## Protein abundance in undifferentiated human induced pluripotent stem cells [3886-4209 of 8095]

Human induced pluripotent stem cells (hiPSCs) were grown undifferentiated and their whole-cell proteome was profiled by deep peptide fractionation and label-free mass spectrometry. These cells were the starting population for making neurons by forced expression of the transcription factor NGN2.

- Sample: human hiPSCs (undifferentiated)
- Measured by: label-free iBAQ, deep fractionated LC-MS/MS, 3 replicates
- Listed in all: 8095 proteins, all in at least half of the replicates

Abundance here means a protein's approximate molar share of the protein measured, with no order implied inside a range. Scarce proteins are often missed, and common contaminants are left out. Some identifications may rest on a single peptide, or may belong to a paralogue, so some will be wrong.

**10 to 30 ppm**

| Gene | Protein |
| --- | --- |
| ARAP3 | Arf-GAP with Rho-GAP domain, ANK repeat and PH domain-containing protein 3 |
| CHMP2B | Charged multivesicular body protein 2b |
| CIZ1 | Cip1-interacting zinc finger protein |
| DCP1B | mRNA-decapping enzyme 1B |
| DVL2 | Segment polarity protein dishevelled homolog DVL-2 |
| EML1 | Echinoderm microtubule-associated protein-like 1 |
| FARS2 | Phenylalanine--tRNA ligase, mitochondrial |
| FMR1 | Fragile X messenger ribonucleoprotein 1 |
| FNTB | Protein farnesyltransferase subunit beta |
| GGA3 | ADP-ribosylation factor-binding protein GGA3 |
| GTF2E1 | General transcription factor IIE subunit 1 |
| HYCC1 | Hyccin |
| IRF2BP2 | Interferon regulatory factor 2-binding protein 2 |
| ISY1 | Pre-mRNA-splicing factor ISY1 homolog |
| JPH1 | Junctophilin-1 |
| METTL2B | tRNA N(3)-cytidine methyltransferase METTL2B |
| MMGT1 | ER membrane protein complex subunit 5 |
| MRPS14 | Small ribosomal subunit protein uS14m |
| OSBPL11 | Oxysterol-binding protein-related protein 11 |
| PALS1 | Protein PALS1 |
| PDZD11 | PDZ domain-containing protein 11 |
| PRKCD | Protein kinase C delta type |
| PRR12 | Proline-rich protein 12 |
| RBMXL1 | RNA binding motif protein, X-linked-like-1 |
| RNF167 | E3 ubiquitin-protein ligase RNF167 |
| SALL1 | Sal-like protein 1 |
| SELENOT | Thioredoxin reductase-like selenoprotein T |
| SNX4 | Sorting nexin-4 |
| SOX21 | Transcription factor SOX-21 |
| TBC1D17 | TBC1 domain family member 17 |
| TMBIM6 | Bax inhibitor 1 |
| TRIP11 | Thyroid receptor-interacting protein 11 |
| WAC | WW domain-containing adapter protein with coiled-coil |
| ZNF384 | Zinc finger protein 384 |

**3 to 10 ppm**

| Gene | Protein name |
| --- | --- |
| AAGAB | Alpha- and gamma-adaptin-binding protein p34 |
| ABHD16A | Phosphatidylserine lipase ABHD16A |
| ACTR10 | Actin-related protein 10 |
| ACTR8 | Actin-related protein 8 |
| ADNP2 | Activity-dependent neuroprotector homeobox protein 2 |
| AFG2A | ATPase family gene 2 protein homolog A |
| AGPAT1 | 1-acyl-sn-glycerol-3-phosphate acyltransferase alpha |
| AHCYL1 | S-adenosylhomocysteine hydrolase-like protein 1 |
| ALG5 | Dolichyl-phosphate beta-glucosyltransferase |
| AMPH | Amphiphysin |
| ANXA1 | Annexin A1 |
| ARPC5L | Actin-related protein 2/3 complex subunit 5-like protein |
| ASPM | Abnormal spindle-like microcephaly-associated protein |
| ATG2B | Autophagy-related protein 2 homolog B |
| ATP11C | Phospholipid-transporting ATPase IG |
| ATP8A1 | Phospholipid-transporting ATPase IA |
| BAZ1A | Bromodomain adjacent to zinc finger domain protein 1A |
| BCKDK | Branched-chain alpha-ketoacid dehydrogenase kinase |
| BCL10 | B-cell lymphoma/leukemia 10 |
| BPNT2 | Golgi-resident adenosine 3',5'-bisphosphate 3'-phosphatase |
| BSDC1 | BSD domain-containing protein 1 |
| BTBD17 | BTB/POZ domain-containing protein 17 |
| CARS2 | Probable cysteine--tRNA ligase, mitochondrial |
| CCDC137 | Coiled-coil domain-containing protein 137 |
| CCNA2 | Cyclin-A2 |
| CDC27 | Cell division cycle protein 27 homolog |
| CDK16 | Cyclin-dependent kinase 16 |
| CEP41 | Centrosomal protein of 41 kDa |
| CEP85 | Centrosomal protein of 85 kDa |
| CETN2 | Centrin-2 |
| CHN1 | N-chimaerin |
| CHRAC1 | Chromatin accessibility complex protein 1 |
| CHST14 | Carbohydrate sulfotransferase 14 |
| CLGN | Calmegin |
| CLPP | ATP-dependent Clp protease proteolytic subunit, mitochondrial |
| CNOT8 | CCR4-NOT transcription complex subunit 8 |
| COG3 | Conserved oligomeric Golgi complex subunit 3 |
| COG6 | Conserved oligomeric Golgi complex subunit 6 |
| COMMD9 | COMM domain-containing protein 9 |
| CSNK1E | Casein kinase I isoform epsilon |
| CTNNAL1 | Alpha-catulin |
| CTSL | Procathepsin L |
| CTU1 | Cytoplasmic tRNA 2-thiolation protein 1 |
| CXXC1 | CXXC-type zinc finger protein 1 |
| CYB5R1 | NADH-cytochrome b5 reductase 1 |
| DCC | Netrin receptor DCC |
| DCP1A | mRNA-decapping enzyme 1A |
| DDX31 | ATP-dependent DNA helicase DDX31 |
| DENND10 | DENN domain-containing protein 10 |
| DERPC | Decreased expression in renal and prostate cancer protein |
| DHRS1 | Dehydrogenase/reductase SDR family member 1 |
| DHRS7B | Dehydrogenase/reductase SDR family member 7B |
| DMAP1 | DNA methyltransferase 1-associated protein 1 |
| DPH2 | 2-(3-amino-3-carboxypropyl)histidine synthase subunit 2 |
| DVL3 | Segment polarity protein dishevelled homolog DVL-3 |
| DYNC2H1 | Cytoplasmic dynein 2 heavy chain 1 |
| EDRF1 | Erythroid differentiation-related factor 1 |
| EIF4E2 | Eukaryotic translation initiation factor 4E type 2 |
| ELOF1 | Transcription elongation factor 1 homolog |
| EMC4 | ER membrane protein complex subunit 4 |
| EMC6 | ER membrane protein complex subunit 6 |
| EPHB3 | Ephrin type-B receptor 3 |
| ERBB4 | Receptor tyrosine-protein kinase erbB-4 |
| ERCC3 | General transcription and DNA repair factor IIH helicase/translocase subunit XPB |
| ESS2 | Splicing factor ESS-2 homolog |
| ETNK1 | Ethanolamine kinase 1 |
| EYA3 | Protein phosphatase EYA3 |
| FAM107B | Protein FAM107B |
| FAM114A2 | Protein FAM114A2 |
| FAM118B | Protein FAM118B |
| FAM171B | Protein FAM171B |
| FAM177A1 | Protein FAM177A1 |
| FAT3 | Protocadherin Fat 3 |
| FBXO38 | F-box only protein 38 |
| FHOD1 | FH1/FH2 domain-containing protein 1 |
| FNBP1 | Formin-binding protein 1 |
| FOXK1 | Forkhead box protein K1 |
| FUNDC2 | FUN14 domain-containing protein 2 |
| FYTTD1 | UAP56-interacting factor |
| GAN | Gigaxonin |
| GIGYF1 | GRB10-interacting GYF protein 1 |
| GNE | Bifunctional UDP-N-acetylglucosamine 2-epimerase/N-acetylmannosamine kinase |
| GOLM2 | Protein GOLM2 |
| GOLT1B | Vesicle transport protein GOT1B |
| GOPC | Golgi-associated PDZ and coiled-coil motif-containing protein |
| GPRC5B | G-protein coupled receptor family C group 5 member B |
| GPRIN1 | G protein-regulated inducer of neurite outgrowth 1 |
| GSTK1 | Glutathione S-transferase kappa 1 |
| GSTM2 | Glutathione S-transferase Mu 2 |
| GSTZ1 | Maleylacetoacetate isomerase |
| GTPBP10 | GTP-binding protein 10 |
| HAUS1 | HAUS augmin-like complex subunit 1 |
| HOOK2 | Protein Hook homolog 2 |
| HSPA4L | Heat shock 70 kDa protein 4L |
| HUS1 | Checkpoint protein HUS1 |
| IBA57 | Iron-sulfur cluster assembly factor IBA57, mitochondrial |
| ICMT | Protein-S-isoprenylcysteine O-methyltransferase |
| IDH3G | Isocitrate dehydrogenase [NAD] subunit gamma, mitochondrial |
| IFT74 | Intraflagellar transport protein 74 homolog |
| IKBKG | NF-kappa-B essential modulator |
| INTS12 | Integrator complex subunit 12 |
| IRF2BP1 | Interferon regulatory factor 2-binding protein 1 |
| KCMF1 | E3 ubiquitin-protein ligase KCMF1 |
| KCTD12 | BTB/POZ domain-containing protein KCTD12 |
| KCTD14 | BTB/POZ domain-containing protein KCTD14 |
| KLF16 | Krueppel-like factor 16 |
| KRR1 | KRR1 small subunit processome component homolog |
| LDLR | Low-density lipoprotein receptor |
| LHPP | Phospholysine phosphohistidine inorganic pyrophosphate phosphatase |
| LOXL2 | Lysyl oxidase homolog 2 |
| LRCH3 | DISP complex protein LRCH3 |
| LZTFL1 | Leucine zipper transcription factor-like protein 1 |
| MAEA | E3 ubiquitin-protein transferase MAEA |
| MECR | Enoyl-[acyl-carrier-protein] reductase, mitochondrial |
| MED24 | Mediator of RNA polymerase II transcription subunit 24 |
| MED4 | Mediator of RNA polymerase II transcription subunit 4 |
| MFF | Mitochondrial fission factor |
| MICALL1 | MICAL-like protein 1 |
| MLST8 | Target of rapamycin complex subunit LST8 |
| MRI1 | Methylthioribose-1-phosphate isomerase |
| MRM3 | rRNA methyltransferase 3, mitochondrial |
| MRPL4 | Large ribosomal subunit protein uL4m |
| MRPL46 | Large ribosomal subunit protein mL46 |
| MRPS24 | Small ribosomal subunit protein uS3m |
| MSTO1 | Protein misato homolog 1 |
| MTARC2 | Mitochondrial amidoxime reducing component 2 |
| MTG1 | Mitochondrial ribosome-associated GTPase 1 |
| MTMR12 | Myotubularin-related protein 12 |
| MTMR9 | Myotubularin-related protein 9 |
| N4BP2 | NEDD4-binding protein 2 |
| NADK2 | NAD kinase 2, mitochondrial |
| NAGA | Alpha-N-acetylgalactosaminidase |
| NDUFA3 | NADH dehydrogenase [ubiquinone] 1 alpha subcomplex subunit 3 |
| NDUFAF3 | NADH dehydrogenase [ubiquinone] 1 alpha subcomplex assembly factor 3 |
| NDUFS4 | NADH dehydrogenase [ubiquinone] iron-sulfur protein 4, mitochondrial |
| NDUFS5 | NADH dehydrogenase [ubiquinone] iron-sulfur protein 5 |
| NECAP1 | Adaptin ear-binding coat-associated protein 1 |
| NECAP2 | Adaptin ear-binding coat-associated protein 2 |
| NEDD1 | Protein NEDD1 |
| NFYB | Nuclear transcription factor Y subunit beta |
| NGDN | Neuroguidin |
| NNAT | Neuronatin |
| NPC1 | NPC intracellular cholesterol transporter 1 |
| NQO2 | Ribosyldihydronicotinamide dehydrogenase [quinone] |
| NR2F6 | Nuclear receptor subfamily 2 group F member 6 |
| NRAS | GTPase NRas |
| NRF1 | Nuclear respiratory factor 1 |
| NRM | Nurim |
| NUCKS1 | Nuclear ubiquitous casein and cyclin-dependent kinase substrate 1 |
| NUDT16 | U8 snoRNA-decapping enzyme |
| NUDT2 | Bis(5'-nucleosyl)-tetraphosphatase [asymmetrical] |
| NUDT4 | Diphosphoinositol polyphosphate phosphohydrolase 2 |
| NUMB | Protein numb homolog |
| OGFR | Opioid growth factor receptor |
| OSBPL10 | Oxysterol-binding protein-related protein 10 |
| OTUD4 | OTU domain-containing protein 4 |
| PAK3 | Serine/threonine-protein kinase PAK 3 |
| PARVA | Alpha-parvin |
| PBX2 | Pre-B-cell leukemia transcription factor 2 |
| PCYT1B | Choline-phosphate cytidylyltransferase B |
| PDCD4 | Programmed cell death protein 4 |
| PDE4DIP | Myomegalin |
| PEF1 | Peflin |
| PEX1 | Peroxisomal ATPase PEX1 |
| PFKFB2 | 6-phosphofructo-2-kinase/fructose-2,6-bisphosphatase 2 |
| PGGT1B | Geranylgeranyl transferase type-1 subunit beta |
| PHF8 | Histone lysine demethylase PHF8 |
| PIP4K2B | Phosphatidylinositol 5-phosphate 4-kinase type-2 beta |
| PIP5K1A | Phosphatidylinositol 4-phosphate 5-kinase type-1 alpha |
| PKP2 | Plakophilin-2 |
| PLSCR1 | Phospholipid scramblase 1 |
| PNPLA6 | Patatin-like phospholipase domain-containing protein 6 |
| POLR2F | DNA-directed RNA polymerases I, II, and III subunit RPABC2 |
| POP4 | Ribonuclease P protein subunit p29 |
| POP7 | Ribonuclease P protein subunit p20 |
| PPIG | Peptidyl-prolyl cis-trans isomerase G |
| PPOX | Protoporphyrinogen oxidase |
| PPP1R18 | Phostensin |
| PPP1R2 | Protein phosphatase inhibitor 2 |
| PPP2CA | Serine/threonine-protein phosphatase 2A catalytic subunit alpha isoform |
| PPP2R5A | Serine/threonine-protein phosphatase 2A 56 kDa regulatory subunit alpha isoform |
| PPP4R3B | Serine/threonine-protein phosphatase 4 regulatory subunit 3B |
| PRAF2 | PRA1 family protein 2 |
| PREB | Guanine nucleotide-exchange factor SEC12 |
| PSMG4 | Proteasome assembly chaperone 4 |
| PTPRS | Receptor-type tyrosine-protein phosphatase S |
| RAB25 | Ras-related protein Rab-25 |
| RAB43 | Ras-related protein Rab-43 |
| RAD51 | DNA repair protein RAD51 homolog 1 |
| RALBP1 | RalA-binding protein 1 |
| RANBP10 | Ran-binding protein 10 |
| RAP1A | Ras-related protein Rap-1A |
| RAPGEF2 | Rap guanine nucleotide exchange factor 2 |
| RBIS | Ribosomal biogenesis factor |
| RBM45 | RNA-binding protein 45 |
| RCHY1 | RING finger and CHY zinc finger domain-containing protein 1 |
| RFT1 | Man(5)GlcNAc(2)-PP-dolichol translocation protein RFT1 |
| RFX1 | MHC class II regulatory factor RFX1 |
| RNF7 | RING-box protein 2 |
| RNGTT | mRNA-capping enzyme |
| ROBO2 | Roundabout homolog 2 |
| RP9 | Retinitis pigmentosa 9 protein |
| RPIA | Ribose-5-phosphate isomerase |
| RPTOR | Regulatory-associated protein of mTOR |
| RTCA | RNA 3'-terminal phosphate cyclase |
| RTF2 | Replication termination factor 2 |
| RYBP | RING1 and YY1-binding protein |
| SCML2 | Sex comb on midleg-like protein 2 |
| SDF2L1 | Stromal cell-derived factor 2-like protein 1 |
| SEL1L | Protein sel-1 homolog 1 |
| SEPTIN6 | Septin-6 |
| SERPINB1 | Leukocyte elastase inhibitor |
| SERPINE2 | Glia-derived nexin |
| SIGMAR1 | Sigma non-opioid intracellular receptor 1 |
| SLAIN2 | SLAIN motif-containing protein 2 |
| SLC25A4 | ADP/ATP translocase 1 |
| SLIT1 | Slit homolog 1 protein |
| SMARCD3 | SWI/SNF-related matrix-associated actin-dependent regulator of chromatin subfamily D member 3 |
| SMG7 | Nonsense-mediated mRNA decay factor SMG7 |
| SMG9 | Nonsense-mediated mRNA decay factor SMG9 |
| SNAPIN | SNARE-associated protein Snapin |
| SNRPGP15 | Putative small nuclear ribonucleoprotein G-like protein 15 |
| SORBS2 | Sorbin and SH3 domain-containing protein 2 |
| SPRY4 | Protein sprouty homolog 4 |
| SSBP2 | Single-stranded DNA-binding protein 2 |
| STK3 | Serine/threonine-protein kinase 3 |
| STK33 | Serine/threonine-protein kinase 33 |
| STON2 | Stonin-2 |
| STX12 | Syntaxin-12 |
| STX8 | Syntaxin-8 |
| SUMF2 | Inactive C-alpha-formylglycine-generating enzyme 2 |
| SUPT4H1 | Transcription elongation factor SPT4 |
| SUZ12 | Polycomb protein SUZ12 |
| SVIL | Supervillin |
| SYNGR2 | Synaptogyrin-2 |
| SYT6 | Synaptotagmin-6 |
| TASOR | Protein TASOR |
| TAX1BP1 | Tax1-binding protein 1 |
| TBC1D9B | TBC1 domain family member 9B |
| TCF20 | Transcription factor 20 |
| TDP2 | Tyrosyl-DNA phosphodiesterase 2 |
| TDRD3 | Tudor domain-containing protein 3 |
| TECPR1 | Tectonin beta-propeller repeat-containing protein 1 |
| TGIF1 | Homeobox protein TGIF1 |
| TIMMDC1 | Complex I assembly factor TIMMDC1, mitochondrial |
| TLK2 | Serine/threonine-protein kinase tousled-like 2 |
| TMEM106B | Transmembrane protein 106B |
| TMEM120A | Transmembrane protein 120A |
| TMEM230 | Transmembrane protein 230 |
| TMTC3 | Protein O-mannosyl-transferase TMTC3 |
| TP53BP2 | Apoptosis-stimulating of p53 protein 2 |
| TPP1 | Tripeptidyl-peptidase 1 |
| TRAF3 | TNF receptor-associated factor 3 |
| TRAPPC14 | Trafficking protein particle complex subunit 14 |
| TRAPPC6B | Trafficking protein particle complex subunit 6B |
| TSSC4 | U5 small nuclear ribonucleoprotein TSSC4 |
| TTC13 | Tetratricopeptide repeat protein 13 |
| TXNL4A | Thioredoxin-like protein 4A |
| UBE2E1 | Ubiquitin-conjugating enzyme E2 E1 |
| UBL7 | Ubiquitin-like protein 7 |
| UBP1 | Upstream-binding protein 1 |
| UBR2 | E3 ubiquitin-protein ligase UBR2 |
| UBXN4 | UBX domain-containing protein 4 |
| UNC13B | Protein unc-13 homolog B |
| UPF3B | Regulator of nonsense transcripts 3B |
| URB2 | Unhealthy ribosome biogenesis protein 2 homolog |
| USP13 | Ubiquitin carboxyl-terminal hydrolase 13 |
| USP36 | Ubiquitin carboxyl-terminal hydrolase 36 |
| USP4 | Ubiquitin carboxyl-terminal hydrolase 4 |
| VANGL2 | Vang-like protein 2 |
| VASN | Vasorin |
| VPS35L | VPS35 endosomal protein-sorting factor-like |
| VPS52 | Vacuolar protein sorting-associated protein 52 homolog |
| WASF1 | Actin-binding protein WASF1 |
| WASH2P | WAS protein family homolog 2 |
| WDR54 | WD repeat-containing protein 54 |
| WEE1 | Wee1-like protein kinase |
| WFS1 | Wolframin |
| WIPI2 | WD repeat domain phosphoinositide-interacting protein 2 |
| WWP2 | NEDD4-like E3 ubiquitin-protein ligase WWP2 |
| YRDC | Threonylcarbamoyl-AMP synthase |
| ZFAND5 | AN1-type zinc finger protein 5 |
| ZMAT2 | Zinc finger matrin-type protein 2 |
| ZMIZ1 | Zinc finger MIZ domain-containing protein 1 |
| ZNF280C | Zinc finger protein 280C |
| ZNF346 | Zinc finger protein 346 |
| ZNF512 | Zinc finger protein 512 |
| ZNF574 | Zinc finger protein 574 |
| ZNF593 | Zinc finger protein 593 |
| ZNF768 | Zinc finger protein 768 |